## Trypanosoma cruzi Tc00.1047053510407.90 – Serine hydroxymethyltransferase [Q4D7D8]

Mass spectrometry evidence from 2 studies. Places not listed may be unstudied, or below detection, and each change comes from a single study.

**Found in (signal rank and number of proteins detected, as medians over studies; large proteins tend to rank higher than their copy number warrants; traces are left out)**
* epimastigotes: #890 of 7500 (1 study)
* cultured cells: #930 of 1900 (1 study)
* trypomastigotes: #1200 of 3400 (1 study)
* amastigotes: #2800 of 4700 (1 study)

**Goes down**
* amastigote vs epimastigote stage — Trypanosoma cruzi CL Brener parasites — 5x (n=8)